# S1P

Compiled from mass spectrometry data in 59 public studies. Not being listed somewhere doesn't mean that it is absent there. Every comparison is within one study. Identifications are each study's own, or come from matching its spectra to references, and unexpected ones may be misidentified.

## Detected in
blood plasma (Homo sapiens): 17 studies
blood serum (Mus musculus): 7 studies
blood serum (Homo sapiens): 6 studies
blood plasma (Mus musculus): 4 studies
liver (Mus musculus): 3 studies
red blood cells (Homo sapiens): 2 studies
skeletal muscle (Mus musculus): 2 studies
brain (Mus musculus): 2 studies
spleen (Mus musculus): 2 studies
hippocampus (Mus musculus): 2 studies
cortex (Mus musculus): 2 studies
blood serum (Canis lupus familiaris): 1 study
cerebrospinal fluid (Homo sapiens): 1 study
hippocampus (Homo sapiens): 1 study
blood (Homo sapiens): 1 study
A375 cells (Homo sapiens): 1 study
A375-VR cells (Homo sapiens): 1 study
HEK293 cells (Homo sapiens): 1 study
MDS-L cells (Homo sapiens): 1 study
spinal cord (Mus musculus): 1 study
cecal contents (Mus musculus): 1 study
epididymal adipose tissue (Mus musculus): 1 study
cerebral cortex (Mus musculus): 1 study
red blood cells (Mus musculus): 1 study
feces (Mus musculus): 1 study
heart (Mus musculus): 1 study
duodenum (Mus musculus): 1 study
colon (Mus musculus): 1 study
lung (Mus musculus): 1 study
skeletal muscle (tibialis anterior) (Mus musculus): 1 study
skeletal muscle (upper arm) (Mus musculus): 1 study
blood serum (Mus musculus with Toxoplasma gondii): 1 study
peripheral blood mononuclear cells (Mus musculus): 1 study
spleen macrophages (Mus musculus): 1 study
liver macrophages (Mus musculus): 1 study
kidney (Mus musculus): 1 study
CD8 CAR-T cells (Mus musculus): 1 study
bone marrow-derived macrophages (Mus musculus): 1 study
blood plasma (Sorex araneus): 1 study
feces (microbial community with Mus musculus): 1 study

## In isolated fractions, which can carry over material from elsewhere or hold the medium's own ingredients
platelets, platelet releasate (Homo sapiens): 1 study
spinal cord, myelin (Mus musculus): 1 study

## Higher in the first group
stage 4 breast cancer vs healthy controls — blood plasma of women with breast cancer vs blood plasma of women — 1.8-fold (n=23)
high-fat diet vs chow diet, both with plain water — serum of adult male C57BL/6 mice — 1.9-fold (n=11)
iron dextran infusion vs saline infusion — feces of mice — 2.5-fold (n=27)
9 Gy irradiation vs not irradiated, both after saline infusion — stool of mice — 3.3-fold (n=4)
10 Gy irradiation vs not irradiated, both saline-infused — spleen of mice — 1.6-fold (n=4)
11 Gy irradiation vs not irradiated, both saline-infused — spleen of mice — 1.7-fold (n=4)
7 Gy irradiation vs not irradiated, both iron-infused — spleen of mice — 1.9-fold (n=5)
10 Gy irradiation vs not irradiated, both iron-infused — spleen of mice — 1.7-fold (n=5)

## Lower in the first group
Wilson disease vs healthy — blood plasma from people — 1.7-fold (n=15)
DCBI injury and hemorrhagic shock vs sham, 240 min after end of shock — plasma of male Yorkshire swine — 2-fold (n=5)
aged (112 weeks) vs young (8 weeks) — liver of male C57BL/6J mice — 1.5-fold (n=5)
100 nM OT82 vs untreated — human MDS-L myelodysplastic syndrome cells — 1.7-fold (n=4)